== Wnt2b Protein Wnt-2b, Mus musculus ==

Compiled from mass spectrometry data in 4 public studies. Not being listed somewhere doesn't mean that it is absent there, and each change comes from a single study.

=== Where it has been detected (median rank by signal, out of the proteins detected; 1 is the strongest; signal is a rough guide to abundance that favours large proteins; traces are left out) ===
- ovary | no. 3900 of 5900 (1 study)
- thoracic aorta | no. 4700 of 7900 (1 study)

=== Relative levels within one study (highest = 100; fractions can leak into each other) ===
- sciatic nerve 100

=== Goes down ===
- DSS colitis day 10 vs healthy [decellularized extracellular matrix of colon from mice]: 2.8× (n=5)